RAB6A (RAB6A, member RAS onco family) in Sus scrofa

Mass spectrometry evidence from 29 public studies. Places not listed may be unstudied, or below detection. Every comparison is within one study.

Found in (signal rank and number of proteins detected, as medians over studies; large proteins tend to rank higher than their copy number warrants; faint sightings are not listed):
glomerulus [no. 130 of 1400 (1 study)]
duodenum [no. 250 of 3500 (1 study)]
stomach fundus [no. 240 of 2400 (1 study)]
ileum [no. 290 of 3300 (1 study)]
stomach pylorus [no. 300 of 3000 (1 study)]
distal colon [no. 310 of 3200 (1 study)]
breast [no. 260 of 2200 (1 study)]
anterior pituitary cells [no. 510 of 6400 (1 study)]
jejunum [no. 440 of 3500 (1 study)]
jejunum [no. 280 of 1300 (1 study)]
artery [no. 390 of 2100 (1 study)]
pituitary gland [no. 680 of 6400 (1 study)]
pancreas [no. 700 of 6500 (2 studies, 590 to 810)]
proximal colon [no. 520 of 3500 (1 study)]
jejunum (Sus scrofa domesticus with Porcine epidemic diarrhea virus) [no. 330 of 1300 (1 study)]
cecum [no. 570 of 3500 (1 study)]
kidney [no. 600 of 3300 (1 study)]
lung upper lobe [no. 560 of 2900 (1 study)]
airway leukocytes [no. 520 of 2400 (1 study)]
pancreatic ductal organoids [no. 970 of 8300 (1 study)]
articular cartilage [no. 240 of 520 (1 study)]
heart left ventricle [no. 650 of 3500 (1 study)]
lung lower lobe [no. 640 of 3200 (1 study)]
lung [no. 880 of 4600 (1 study)]
right atrium [no. 940 of 5200 (1 study)]
liver [no. 820 of 3700 (2 studies, 800 to 830)]
longissimus dorsi muscle [no. 980 of 5100 (1 study)]
left atrium [no. 1000 of 5200 (1 study)]
granulosa cells [no. 880 of 3700 (2 studies, 660 to 1100)]
lung [no. 1000 of 4200 (2 studies, 710 to 1400)]
endometrium [no. 1200 of 5100 (1 study)]
caudate nucleus [no. 1200 of 5100 (1 study)]
right ventricle [no. 1300 of 5000 (1 study)]
left ventricle [no. 1300 of 5000 (1 study)]
oocytes [no. 840 of 1700 (1 study)]
heart [no. 1100 of 2400 (1 study)]
cerebral cortex [no. 1700 of 4600 (1 study)]
IPEC-J2 cells (Sus scrofa with Salmonella enterica) [no. 1200 of 2100 (1 study)]
IPEC-J2 cells [no. 1200 of 2000 (1 study)]
skeletal muscle [no. 1900 of 3000 (1 study)]

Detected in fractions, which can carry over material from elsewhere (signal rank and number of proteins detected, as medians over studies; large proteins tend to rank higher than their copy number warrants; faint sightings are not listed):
gastric parietal cells, tubulovesicles [no. 110 of 2400 (1 study)]
gastric parietal cells, stimulation-associated vesicles [no. 120 of 2400 (1 study)]
breast, decellularized extracellular matrix [no. 310 of 1300 (1 study)]
artery, decellularized extracellular matrix [no. 470 of 2400 (1 study)]